**Escherichia coli Outer membrane heme/hemoglobin receptor (chuA)**

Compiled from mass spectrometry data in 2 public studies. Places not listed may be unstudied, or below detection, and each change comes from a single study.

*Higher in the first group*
uropathogenic Escherichia coli CFT073 cells grown in MOPS glucose minimal medium | fur deletion vs wild type, anaerobic growth | 5600-fold (n=3)
uropathogenic Escherichia coli CFT073 cells grown in MOPS glucose minimal medium | fur ryhB double deletion vs wild type, anaerobic growth | 3000-fold (n=3)
uropathogenic Escherichia coli CFT073 cells grown in MOPS glucose minimal medium | fur ryhB double deletion vs wild type, aerobic growth | 44-fold (n=3)
uropathogenic Escherichia coli CFT073 cells grown in MOPS glucose minimal medium | aerobic vs anaerobic growth, wild type | 120-fold (n=3)

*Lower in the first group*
extraintestinal pathogenic Escherichia coli strain UTI89 grown in LB to mid-log phase | miaA deletion vs wild type | 2.2-fold (n=3)